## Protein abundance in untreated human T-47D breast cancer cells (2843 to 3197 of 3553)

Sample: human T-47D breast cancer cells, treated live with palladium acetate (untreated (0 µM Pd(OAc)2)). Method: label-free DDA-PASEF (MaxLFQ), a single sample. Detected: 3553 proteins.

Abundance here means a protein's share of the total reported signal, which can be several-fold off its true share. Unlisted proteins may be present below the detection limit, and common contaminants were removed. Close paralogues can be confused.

| rank | symbol | description | abundance (ppm) |
| --- | --- | --- | --- |
| 2843 | POM121C | Nuclear envelope pore membrane protein POM 121C | 45 |
| 2844 | RAVER1 | Ribonucleoprotein PTB-binding 1 | 45 |
| 2845 | RAB24 | Ras-related protein Rab-24 | 45 |
| 2846 | STIM1 | Stromal interaction molecule 1 | 45 |
| 2847 | GALNT7 | N-acetylgalactosaminyltransferase 7 | 45 |
| 2848 | P4HA2 | Prolyl 4-hydroxylase subunit alpha-2 | 45 |
| 2849 | VKORC1L1 | Vitamin K epoxide reductase complex subunit 1-like protein 1 | 45 |
| 2850 | PBDC1 | Protein PBDC1 | 45 |
| 2851 | FTSJ3 | pre-rRNA 2'-O-ribose RNA methyltransferase FTSJ3 | 45 |
| 2852 | GUK1 | Guanylate kinase | 45 |
| 2853 | ARHGEF2 | Rho guanine nucleotide exchange factor 2 | 45 |
| 2854 | PAAF1 | Proteasomal ATPase-associated factor 1 | 45 |
| 2855 | TBK1 | Serine/threonine-protein kinase TBK1 | 45 |
| 2856 | LZTFL1 | Leucine zipper transcription factor-like protein 1 | 45 |
| 2857 | INTS7 | Integrator complex subunit 7 | 45 |
| 2858 | DDX41 | Probable ATP-dependent RNA helicase DDX41 | 45 |
| 2859 | MRPS24 | Small ribosomal subunit protein uS3m | 45 |
| 2860 | ARPP19 | cAMP-regulated phosphoprotein 19 | 45 |
| 2861 | NAA20 | N-alpha-acetyltransferase 20 | 45 |
| 2862 | CERT1 | Ceramide transfer protein | 45 |
| 2863 | RBM34 | RNA-binding protein 34 | 45 |
| 2864 | ADNP | Activity-dependent neuroprotector homeobox protein | 45 |
| 2865 | TPRKB | EKC/KEOPS complex subunit TPRKB | 45 |
| 2866 | FNBP1L | Formin-binding protein 1-like | 45 |
| 2867 | BOP1 | Ribosome biogenesis protein BOP1 | 45 |
| 2868 | DHX36 | ATP-dependent DNA/RNA helicase DHX36 | 45 |
| 2869 | WNK1 | Serine/threonine-protein kinase WNK1 | 45 |
| 2870 | TPRN | Taperin | 45 |
| 2871 | IGSF8 | Immunoglobulin superfamily member 8 | 45 |
| 2872 | EXOSC5 | Exosome complex component RRP46 | 45 |
| 2873 | YIPF3 | Protein YIPF3 | 45 |
| 2874 | NLE1 | Notchless protein homolog 1 | 45 |
| 2875 | STK3 | Serine/threonine-protein kinase 3 | 45 |
| 2876 | RPP40 | Ribonuclease P protein subunit p40 | 45 |
| 2877 | GRK2 | Beta-adrenergic receptor kinase 1 | 45 |
| 2878 | LARP4 | La-related protein 4 | 45 |
| 2879 | PCBD1 | Pterin-4-alpha-carbinolamine dehydratase | 45 |
| 2880 | HEATR1 | HEAT repeat-containing protein 1 | 44 |
| 2881 | LNPK | Endoplasmic reticulum junction formation protein lunapark | 44 |
| 2882 | SLC2A1 | Solute carrier family 2, facilitated glucose transporter member 1 | 44 |
| 2883 | PHF5A | PHD finger-like domain-containing protein 5A | 44 |
| 2884 | PRUNE1 | Exopolyphosphatase PRUNE1 | 44 |
| 2885 | ADPRS | ADP-ribosylhydrolase ARH3 | 44 |
| 2886 | TSR1 | Pre-rRNA-processing protein TSR1 homolog | 44 |
| 2887 | PSMG1 | Proteasome assembly chaperone 1 | 44 |
| 2888 | TRAPPC9 | Trafficking protein particle complex subunit 9 | 44 |
| 2889 | FOXRED1 | FAD-dependent oxidoreductase domain-containing protein 1 | 44 |
| 2890 | RPS6KA1 | Ribosomal protein S6 kinase alpha-1 | 44 |
| 2891 | CLPB | Mitochondrial disaggregase | 44 |
| 2892 | NPTN | Neuroplastin | 44 |
| 2893 | BPHL | Serine hydrolase BPHL | 44 |
| 2894 | C19orf25 | UPF0449 protein C19orf25 | 44 |
| 2895 | HMGCL | Hydroxymethylglutaryl-CoA lyase, mitochondrial | 44 |
| 2896 | FBXO3 | F-box only protein 3 | 44 |
| 2897 | HPS3 | BLOC-2 complex member HPS3 | 44 |
| 2898 | ELMO3 | Engulfment and cell motility protein 3 | 44 |
| 2899 | NECTIN2 | Nectin-2 | 44 |
| 2900 | ADD1 | Alpha-adducin | 44 |
| 2901 | SCAF11 | Protein SCAF11 | 44 |
| 2902 | EXOC6 | Exocyst complex component 6 | 44 |
| 2903 | SWAP70 | Switch-associated protein 70 | 44 |
| 2904 | WASH3P | Putative WAS protein family homolog 3 | 44 |
| 2905 | SCO1 | Protein SCO1 homolog, mitochondrial | 44 |
| 2906 | GHDC | GH3 domain-containing protein | 43 |
| 2907 | RAB3GAP2 | Rab3 GTPase-activating protein non-catalytic subunit | 43 |
| 2908 | RPTOR | Regulatory-associated protein of mTOR | 43 |
| 2909 | TMF1 | TATA element modulatory factor | 43 |
| 2910 | PRKAB1 | 5'-AMP-activated protein kinase subunit beta-1 | 43 |
| 2911 | TBC1D5 | TBC1 domain family member 5 | 43 |
| 2912 | EFEMP1 | EGF-containing fibulin-like extracellular matrix protein 1 | 43 |
| 2913 | APLP2 | Amyloid beta precursor like protein 2 | 43 |
| 2914 | RAB6B | Ras-related protein Rab-6B | 43 |
| 2915 | CSTF1 | Cleavage stimulation factor subunit 1 | 43 |
| 2916 | LAMB2 | Laminin subunit beta-2 | 43 |
| 2917 | LTN1 | E3 ubiquitin-protein ligase listerin | 43 |
| 2918 | OGFR | Opioid growth factor receptor | 43 |
| 2919 | SEPTIN5 | Septin-5 | 43 |
| 2920 | CCDC51 | Mitochondrial potassium channel | 43 |
| 2921 | ATL2 | Atlastin-2 | 43 |
| 2922 | VPS11 | Vacuolar protein sorting-associated protein 11 homolog | 43 |
| 2923 | SMARCD2 | SWI/SNF-related matrix-associated actin-dependent regulator of chromatin subfamily D member 2 | 43 |
| 2924 | TAOK1 | Serine/threonine-protein kinase TAO1 | 43 |
| 2925 | SCPEP1 | Retinoid-inducible serine carboxypeptidase | 43 |
| 2926 | IPO11 | Importin-11 | 43 |
| 2927 | FLOT1 | Flotillin-1 | 43 |
| 2928 | IL6ST | Interleukin-6 receptor subunit beta | 42 |
| 2929 | NCOA5 | Nuclear receptor coactivator 5 | 42 |
| 2930 | VRK1 | Serine/threonine-protein kinase VRK1 | 42 |
| 2931 | SCIN | Scinderin | 42 |
| 2932 | ACAD8 | Isobutyryl-CoA dehydrogenase, mitochondrial | 42 |
| 2933 | RRP1B | Ribosomal RNA processing protein 1 homolog B | 42 |
| 2934 | PPCDC | Phosphopantothenoylcysteine decarboxylase | 42 |
| 2935 | NOA1 | Nitric oxide-associated protein 1 | 42 |
| 2936 | SLC44A2 | Choline transporter-like protein 2 | 42 |
| 2937 | NIFK | MKI67 FHA domain-interacting nucleolar phosphoprotein | 42 |
| 2938 | WRAP53 | Telomerase Cajal body protein 1 | 42 |
| 2939 | PTGFRN | Prostaglandin F2 receptor negative regulator | 42 |
| 2940 | TOMM6 | Mitochondrial import receptor subunit TOM6 homolog | 42 |
| 2941 | FAM83D | Protein FAM83D | 42 |
| 2942 | ADAM15 | Disintegrin and metalloproteinase domain-containing protein 15 | 42 |
| 2943 | RPP38 | Ribonuclease P protein subunit p38 | 42 |
| 2944 | CNOT11 | CCR4-NOT transcription complex subunit 11 | 42 |
| 2945 | TUT1 | Speckle targeted PIP5K1A-regulated poly(A) polymerase | 42 |
| 2946 | DNPEP | Aspartyl aminopeptidase | 42 |
| 2947 | MLH1 | DNA mismatch repair protein Mlh1 | 42 |
| 2948 | RXRA | Retinoic acid receptor RXR-alpha | 42 |
| 2949 | INTS1 | Integrator complex subunit 1 | 42 |
| 2950 | MAP1S | Microtubule-associated protein 1S | 42 |
| 2951 | TK1 | Thymidine kinase, cytosolic | 42 |
| 2952 | PLOD1 | Procollagen-lysine,2-oxoglutarate 5-dioxygenase 1 | 42 |
| 2953 | RABGEF1 | Rab5 GDP/GTP exchange factor | 42 |
| 2954 | INPP4B | Inositol polyphosphate 4-phosphatase type II | 42 |
| 2955 | PRIM1 | DNA primase small subunit | 42 |
| 2956 | APP | Amyloid-beta precursor protein | 42 |
| 2957 | HIF1AN | Hypoxia-inducible factor 1-alpha inhibitor | 41 |
| 2958 | TNPO2 | Transportin-2 | 41 |
| 2959 | CIB1 | Calcium and integrin-binding protein 1 | 41 |
| 2960 | PPCS | Phosphopantothenate--cysteine ligase | 41 |
| 2961 | EDC3 | Enhancer of mRNA-decapping protein 3 | 41 |
| 2962 | GOLGA3 | Golgin subfamily A member 3 | 41 |
| 2963 | DCAF1 | DDB1- and CUL4-associated factor 1 | 41 |
| 2964 | SCFD2 | Sec1 family domain-containing protein 2 | 41 |
| 2965 | PTPN12 | Tyrosine-protein phosphatase non-receptor type 12 | 41 |
| 2966 | MEPCE | 7SK snRNA methylphosphate capping enzyme | 41 |
| 2967 | MTOR | Serine/threonine-protein kinase mTOR | 41 |
| 2968 | KRR1 | KRR1 small subunit processome component homolog | 41 |
| 2969 | CTBS | Di-N-acetylchitobiase | 41 |
| 2970 | RHOB | Rho-related GTP-binding protein RhoB | 41 |
| 2971 | IKBKG | NF-kappa-B essential modulator | 41 |
| 2972 | DNAJB6 | DnaJ homolog subfamily B member 6 | 41 |
| 2973 | MFSD10 | Major facilitator superfamily domain-containing protein 10 | 41 |
| 2974 | FLYWCH2 | FLYWCH family member 2 | 41 |
| 2975 | VMA22 | Vacuolar ATPase assembly protein VMA22 | 41 |
| 2976 | GMDS | GDP-mannose 4,6 dehydratase | 41 |
| 2977 | COG4 | Conserved oligomeric Golgi complex subunit 4 | 41 |
| 2978 | PHKA2 | Phosphorylase b kinase regulatory subunit alpha, liver isoform | 41 |
| 2979 | SLC30A7 | Zinc transporter 7 | 41 |
| 2980 | SPRYD7 | SPRY domain-containing protein 7 | 41 |
| 2981 | UBE2G2 | Ubiquitin-conjugating enzyme E2 G2 | 41 |
| 2982 | POLR1G | DNA-directed RNA polymerase I subunit RPA34 | 41 |
| 2983 | PIGX | GPI alpha-1,4-mannosyltransferase I, stabilizing subunit | 41 |
| 2984 | SHC1 | SHC-transforming protein 1 | 41 |
| 2985 | PCM1 | Pericentriolar material 1 protein | 41 |
| 2986 | WDR12 | Ribosome biogenesis protein WDR12 | 41 |
| 2987 | TTC9C | Tetratricopeptide repeat protein 9C | 41 |
| 2988 | MED1 | Mediator of RNA polymerase II transcription subunit 1 | 41 |
| 2989 | PTK7 | Inactive tyrosine-protein kinase 7 | 41 |
| 2990 | THOC6 | THO complex subunit 6 | 41 |
| 2991 | CDCP1 | CUB domain-containing protein 1 | 41 |
| 2992 | MAP2K4 | Dual specificity mitogen-activated protein kinase kinase 4 | 40 |
| 2993 | YTHDF2 | YTH domain-containing family protein 2 | 40 |
| 2994 | STS | Steryl-sulfatase | 40 |
| 2995 | ENO2 | Gamma-enolase | 40 |
| 2996 | SYNE2 | Nesprin-2 | 40 |
| 2997 | ASCC3 | Activating signal cointegrator 1 complex subunit 3 | 40 |
| 2998 | FAM114A1 | Protein NOXP20 | 40 |
| 2999 | CASK | Peripheral plasma membrane protein CASK | 40 |
| 3000 | CAB39L | Calcium-binding protein 39-like | 40 |
| 3001 | POGLUT1 | Protein O-glucosyltransferase 1 | 40 |
| 3002 | ADI1 | Acireductone dioxygenase | 40 |
| 3003 | HDHD3 | Haloacid dehalogenase-like hydrolase domain-containing protein 3 | 40 |
| 3004 | PLK1 | Serine/threonine-protein kinase PLK1 | 40 |
| 3005 | ITCH | E3 ubiquitin-protein ligase Itchy homolog | 40 |
| 3006 | WRNIP1 | ATPase WRNIP1 | 40 |
| 3007 | SLTM | SAFB-like transcription modulator | 40 |
| 3008 | ACY1 | Aminoacylase-1 | 40 |
| 3009 | VIPAS39 | Spermatogenesis-defective protein 39 homolog | 40 |
| 3010 | LAMB1 | Laminin subunit beta-1 | 40 |
| 3011 | ATP2A3 | Sarcoplasmic/endoplasmic reticulum calcium ATPase 3 | 40 |
| 3012 | MGMT | Methylated-DNA--protein-cysteine methyltransferase | 40 |
| 3013 | GSK3A | Glycogen synthase kinase-3 alpha | 40 |
| 3014 | APPL1 | DCC-interacting protein 13-alpha | 40 |
| 3015 | PML | Protein PML | 40 |
| 3016 | TMX3 | Protein disulfide-isomerase TMX3 | 40 |
| 3017 | CCDC86 | Coiled-coil domain-containing protein 86 | 40 |
| 3018 | WDR4 | tRNA (guanine-N(7)-)-methyltransferase non-catalytic subunit WDR4 | 40 |
| 3019 | TRIM47 | E3 ubiquitin-protein ligase TRIM47 | 40 |
| 3020 | KIF4A | Chromosome-associated kinesin KIF4A | 40 |
| 3021 | BACC1 | BPTF-associated chromatin complex component 1 | 40 |
| 3022 | KIF15 | Kinesin-like protein KIF15 | 40 |
| 3023 | COMMD8 | COMM domain-containing protein 8 | 40 |
| 3024 | ARAF | Serine/threonine-protein kinase A-Raf | 40 |
| 3025 | ILK | Scaffold protein ILK | 40 |
| 3026 | CAMSAP3 | Calmodulin-regulated spectrin-associated protein 3 | 40 |
| 3027 | WBP2 | WW domain-binding protein 2 | 40 |
| 3028 | CADM1 | Cell adhesion molecule 1 | 40 |
| 3029 | LACTB | Serine beta-lactamase-like protein LACTB, mitochondrial | 39 |
| 3030 | TASOR | Protein TASOR | 39 |
| 3031 | SARS2 | Serine--tRNA ligase, mitochondrial | 39 |
| 3032 | FAF1 | FAS-associated factor 1 | 39 |
| 3033 | ZC3H4 | Zinc finger CCCH domain-containing protein 4 | 39 |
| 3034 | RBM42 | RNA-binding protein 42 | 39 |
| 3035 | SUSD2 | Sushi domain-containing protein 2 | 39 |
| 3036 | FOXA1 | Hepatocyte nuclear factor 3-alpha | 39 |
| 3037 | MCMBP | Mini-chromosome maintenance complex-binding protein | 39 |
| 3038 | PHYH | Phytanoyl-CoA dioxygenase, peroxisomal | 39 |
| 3039 | UTRN | Utrophin | 39 |
| 3040 | CNOT7 | CCR4-NOT transcription complex subunit 7 | 39 |
| 3041 | AURKB | Aurora kinase B | 39 |
| 3042 | SEC14L2 | SEC14-like protein 2 | 39 |
| 3043 | GOLGA1 | Golgin subfamily A member 1 | 39 |
| 3044 | EIF4E2 | Eukaryotic translation initiation factor 4E type 2 | 39 |
| 3045 | MAN1B1 | Endoplasmic reticulum mannosyl-oligosaccharide 1,2-alpha-mannosidase | 39 |
| 3046 | IDH3G | Isocitrate dehydrogenase [NAD] subunit gamma, mitochondrial | 39 |
| 3047 | ARHGAP17 | Rho GTPase-activating protein 17 | 39 |
| 3048 | MTX2 | Metaxin-2 | 39 |
| 3049 | MSTO1 | Protein misato homolog 1 | 39 |
| 3050 | ARPC1A | Actin-related protein 2/3 complex subunit 1A | 39 |
| 3051 | OPTN | Optineurin | 39 |
| 3052 | SBNO1 | Protein strawberry notch homolog 1 | 39 |
| 3053 | PIH1D1 | PIH1 domain-containing protein 1 | 39 |
| 3054 | BTAF1 | TATA-binding protein-associated factor 172 | 39 |
| 3055 | TARS2 | Threonine--tRNA ligase, mitochondrial | 39 |
| 3056 | DDB2 | DNA damage-binding protein 2 | 39 |
| 3057 | DOP1B | Protein DOP1B | 39 |
| 3058 | NOC2L | Nucleolar complex protein 2 homolog | 39 |
| 3059 | PLEKHF2 | Pleckstrin homology domain-containing family F member 2 | 39 |
| 3060 | TAMM41 | Phosphatidate cytidylyltransferase, mitochondrial | 39 |
| 3061 | COG8 | Conserved oligomeric Golgi complex subunit 8 | 39 |
| 3062 | SUN1 | SUN domain-containing protein 1 | 39 |
| 3063 | EXOSC4 | Exosome complex component RRP41 | 39 |
| 3064 | MEMO1 | Protein MEMO1 | 39 |
| 3065 | ARRDC1 | Arrestin domain-containing protein 1 | 39 |
| 3066 | SAP30BP | SAP30-binding protein | 39 |
| 3067 | TMEM63A | Mechanosensitive cation channel TMEM63A | 39 |
| 3068 | PXMP4 | Peroxisomal membrane protein 4 | 39 |
| 3069 | SPAG7 | Sperm-associated antigen 7 | 39 |
| 3070 | GTF3C5 | General transcription factor 3C polypeptide 5 | 39 |
| 3071 | RNF7 | RING-box protein 2 | 39 |
| 3072 | KIF13B | Kinesin-like protein KIF13B | 39 |
| 3073 | POLD1 | DNA polymerase delta catalytic subunit | 38 |
| 3074 | PMS2 | Mismatch repair endonuclease PMS2 | 38 |
| 3075 | PPP1R10 | Serine/threonine-protein phosphatase 1 regulatory subunit 10 | 38 |
| 3076 | ZNF638 | Zinc finger protein 638 | 38 |
| 3077 | MINPP1 | Multiple inositol polyphosphate phosphatase 1 | 38 |
| 3078 | ACTR10 | Actin-related protein 10 | 38 |
| 3079 | CXorf38 | Uncharacterized protein CXorf38 | 38 |
| 3080 | MRPL51 | Large ribosomal subunit protein mL51 | 38 |
| 3081 | SEC24D | Protein transport protein Sec24D | 38 |
| 3082 | NAAA | N-acylethanolamine-hydrolyzing acid amidase | 38 |
| 3083 | DSG2 | Desmoglein-2 | 38 |
| 3084 | USP8 | Ubiquitin carboxyl-terminal hydrolase 8 | 38 |
| 3085 | INTS6 | Integrator complex subunit 6 | 38 |
| 3086 | FAM91A1 | Protein FAM91A1 | 38 |
| 3087 | DIDO1 | Death-inducer obliterator 1 | 38 |
| 3088 | CBL | E3 ubiquitin-protein ligase CBL | 38 |
| 3089 | PIK3R1 | Phosphatidylinositol 3-kinase regulatory subunit alpha | 38 |
| 3090 | ATXN2 | Ataxin-2 | 38 |
| 3091 | VPS13C | Intermembrane lipid transfer protein VPS13C | 38 |
| 3092 | MOCS3 | Adenylyltransferase and sulfurtransferase MOCS3 | 38 |
| 3093 | MMUT | Methylmalonyl-CoA mutase, mitochondrial | 38 |
| 3094 | DDX10 | Probable ATP-dependent RNA helicase DDX10 | 38 |
| 3095 | CREB1 | Cyclic AMP-responsive element-binding protein 1 | 38 |
| 3096 | PUM1 | Pumilio homolog 1 | 38 |
| 3097 | NCBP3 | Nuclear cap-binding protein subunit 3 | 38 |
| 3098 | RALGAPA1 | Ral GTPase-activating protein subunit alpha-1 | 38 |
| 3099 | HDDC2 | 5'-deoxynucleotidase HDDC2 | 38 |
| 3100 | RNF40 | E3 ubiquitin-protein ligase BRE1B | 38 |
| 3101 | MT-CO1 | Cytochrome c oxidase subunit 1 | 38 |
| 3102 | GATA3 | Trans-acting T-cell-specific transcription factor GATA-3 | 38 |
| 3103 | FUCA1 | Tissue alpha-L-fucosidase | 38 |
| 3104 | MGAT2 | Alpha-1,6-mannosyl-glycoprotein 2-beta-N-acetylglucosaminyltransferase | 38 |
| 3105 | SIN3A | Paired amphipathic helix protein Sin3a | 38 |
| 3106 | MRPS5 | Small ribosomal subunit protein uS5m | 38 |
| 3107 | FXR2 | RNA-binding protein FXR2 | 38 |
| 3108 | RPRD2 | Regulation of nuclear pre-mRNA domain-containing protein 2 | 38 |
| 3109 | POLB | DNA polymerase beta | 38 |
| 3110 | LAS1L | Ribosomal biogenesis protein LAS1L | 38 |
| 3111 | WIPI1 | WD repeat domain phosphoinositide-interacting protein 1 | 38 |
| 3112 | PRPF38A | Pre-mRNA-splicing factor 38A | 38 |
| 3113 | UBXN6 | UBX domain-containing protein 6 | 38 |
| 3114 | NCAPH | Condensin complex subunit 2 | 38 |
| 3115 | FAM120C | Constitutive coactivator of PPAR-gamma-like protein 2 | 38 |
| 3116 | SGPL1 | Sphingosine-1-phosphate lyase 1 | 38 |
| 3117 | TMEM245 | Transmembrane protein 245 | 38 |
| 3118 | CMC2 | COX assembly mitochondrial protein 2 homolog | 38 |
| 3119 | ABCC1 | Multidrug resistance-associated protein 1 | 38 |
| 3120 | TACC3 | Transforming acidic coiled-coil-containing protein 3 | 38 |
| 3121 | ATAD2 | ATPase family AAA domain-containing protein 2 | 38 |
| 3122 | SLC44A1 | Choline transporter-like protein 1 | 37 |
| 3123 | CDK5 | Cyclin-dependent kinase 5 | 37 |
| 3124 | GLA | Alpha-galactosidase A | 37 |
| 3125 | HTT | Huntingtin | 37 |
| 3126 | GATC | Glutamyl-tRNA(Gln) amidotransferase subunit C, mitochondrial | 37 |
| 3127 | AQR | RNA helicase aquarius | 37 |
| 3128 | TRMT1 | tRNA (guanine(26)-N(2))-dimethyltransferase | 37 |
| 3129 | SRI | Sorcin | 37 |
| 3130 | UBAC2 | Ubiquitin-associated domain-containing protein 2 | 37 |
| 3131 | MGME1 | Mitochondrial genome maintenance exonuclease 1 | 37 |
| 3132 | BRAT1 | Integrator complex assembly factor BRAT1 | 37 |
| 3133 | IRF3 | Interferon regulatory factor 3 | 37 |
| 3134 | GOPC | Golgi-associated PDZ and coiled-coil motif-containing protein | 37 |
| 3135 | TMEM87B | Transmembrane protein 87B | 37 |
| 3136 | PAK4 | Serine/threonine-protein kinase PAK 4 | 37 |
| 3137 | NCK1 | SH2/SH3 adapter protein NCK1 | 37 |
| 3138 | SCRN2 | Secernin-2 | 37 |
| 3139 | SDAD1 | Protein SDA1 homolog | 37 |
| 3140 | EBNA1BP2 | Probable rRNA-processing protein EBP2 | 37 |
| 3141 | FASTKD2 | FAST kinase domain-containing protein 2, mitochondrial | 37 |
| 3142 | TXLNG | Gamma-taxilin | 37 |
| 3143 | POLA1 | DNA polymerase alpha catalytic subunit | 37 |
| 3144 | TJP2 | Tight junction protein 2 | 37 |
| 3145 | ECE1 | Endothelin-converting enzyme 1 | 37 |
| 3146 | TSPAN15 | Tetraspanin-15 | 37 |
| 3147 | PPL | Periplakin | 37 |
| 3148 | NEMF | Ribosome quality control complex subunit NEMF | 37 |
| 3149 | TJP1 | Tight junction protein 1 | 37 |
| 3150 | LIG1 | DNA ligase 1 | 37 |
| 3151 | CYBC1 | Cytochrome b-245 chaperone 1 | 37 |
| 3152 | RSRC1 | Serine/Arginine-related protein 53 | 37 |
| 3153 | CENPF | Centromere protein F | 37 |
| 3154 | PIK3R4 | Phosphoinositide 3-kinase regulatory subunit 4 | 37 |
| 3155 | EVPL | Envoplakin | 36 |
| 3156 | SUN2 | SUN domain-containing protein 2 | 36 |
| 3157 | DUS2 | tRNA-dihydrouridine(20) synthase [NAD(P)+]-like | 36 |
| 3158 | RCE1 | CAAX prenyl protease 2 | 36 |
| 3159 | ELOA | Elongin-A | 36 |
| 3160 | CAMLG | Guided entry of tail-anchored proteins factor CAMLG | 36 |
| 3161 | RRP8 | Ribosomal RNA-processing protein 8 | 36 |
| 3162 | PDCD11 | Protein RRP5 homolog | 36 |
| 3163 | DOHH | Deoxyhypusine hydroxylase | 36 |
| 3164 | TOM1L2 | TOM1-like protein 2 | 36 |
| 3165 | COG1 | Conserved oligomeric Golgi complex subunit 1 | 36 |
| 3166 | ANLN | Anillin | 36 |
| 3167 | COMMD4 | COMM domain-containing protein 4 | 36 |
| 3168 | AASDHPPT | L-aminoadipate-semialdehyde dehydrogenase-phosphopantetheinyl transferase | 36 |
| 3169 | CHMP3 | Charged multivesicular body protein 3 | 36 |
| 3170 | BCKDHB | 2-oxoisovalerate dehydrogenase subunit beta, mitochondrial | 36 |
| 3171 | DNAJC21 | DnaJ homolog subfamily C member 21 | 36 |
| 3172 | NDUFAF1 | Complex I intermediate-associated protein 30, mitochondrial | 36 |
| 3173 | GCA | Grancalcin | 36 |
| 3174 | PATL1 | Protein PAT1 homolog 1 | 36 |
| 3175 | ATPAF2 | ATP synthase mitochondrial F1 complex assembly factor 2 | 36 |
| 3176 | UBR1 | E3 ubiquitin-protein ligase UBR1 | 36 |
| 3177 | VPS51 | Vacuolar protein sorting-associated protein 51 homolog | 36 |
| 3178 | NEK7 | Serine/threonine-protein kinase Nek7 | 36 |
| 3179 | LRRC58 | Leucine-rich repeat-containing protein 58 | 36 |
| 3180 | CSTF2T | Cleavage stimulation factor subunit 2 tau variant | 36 |
| 3181 | CARM1 | Histone-arginine methyltransferase CARM1 | 36 |
| 3182 | AGL | Glycogen debranching enzyme | 36 |
| 3183 | UNC13D | Protein unc-13 homolog D | 36 |
| 3184 | ARHGEF1 | Rho guanine nucleotide exchange factor 1 | 36 |
| 3185 | SEC24B | Protein transport protein Sec24B | 36 |
| 3186 | KIF1B | Kinesin-like protein KIF1B | 36 |
| 3187 | ANKRD13A | Ankyrin repeat domain-containing protein 13A | 36 |
| 3188 | HMCES | Abasic site processing protein HMCES | 36 |
| 3189 | SPECC1 | Cytospin-B | 36 |
| 3190 | GTF3C3 | General transcription factor 3C polypeptide 3 | 35 |
| 3191 | GBE1 | 1,4-alpha-glucan-branching enzyme | 35 |
| 3192 | HIKESHI | Protein Hikeshi | 35 |
| 3193 | EIF1AD | Probable RNA-binding protein EIF1AD | 35 |
| 3194 | TFCP2 | Alpha-globin transcription factor CP2 | 35 |
| 3195 | KIF23 | Kinesin-like protein KIF23 | 35 |
| 3196 | PIP4P1 | Type 1 phosphatidylinositol 4,5-bisphosphate 4-phosphatase | 35 |
| 3197 | ARHGEF7 | Rho guanine nucleotide exchange factor 7 | 35 |